## CD5-associated proteins in mouse thymocytes after 1 min of pervanadate: wild-type versus Cd5-knockout pull-downs

CD5 is an inhibitory co-receptor on developing T cells whose cytoplasmic tail becomes tyrosine-phosphorylated and recruits signalling proteins. Wild-type and Cd5-knockout mouse thymocytes were exposed to pervanadate, a tyrosine phosphatase inhibitor, for 1 minute before anti-CD5 immunoprecipitation. The knockout pull-downs define the nonspecific background.

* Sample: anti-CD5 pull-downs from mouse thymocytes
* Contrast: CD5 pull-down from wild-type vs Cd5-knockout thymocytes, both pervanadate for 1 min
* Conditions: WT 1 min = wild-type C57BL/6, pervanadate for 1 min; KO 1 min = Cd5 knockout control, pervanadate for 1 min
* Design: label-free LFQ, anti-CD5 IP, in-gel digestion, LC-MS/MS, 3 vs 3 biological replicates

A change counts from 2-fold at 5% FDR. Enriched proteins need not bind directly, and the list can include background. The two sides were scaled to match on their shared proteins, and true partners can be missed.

Of 427 proteins tested, 4 were enriched.

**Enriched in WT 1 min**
* T-cell surface glycoprotein CD5 (Cd5): 390×, 3/3 agree
* Ubiquitin-associated and SH3 domain-containing protein A (Ubash3a): 97×, 3/3 agree
* SH3 domain-containing kinase-binding protein 1 (Sh3kbp1): 6.9×, 3/3 agree
* F-actin-capping protein subunit beta (Capzb): 2×, 3/3 agree

At this early time point a small set of partners passes the enrichment test alongside CD5: the phosphatase UBASH3A and the CBL-associated adaptor SH3KBP1 (CIN85), both part of a negative-feedback module on T-cell receptor signalling. The actin-capping subunit CAPZB shows a more modest enrichment.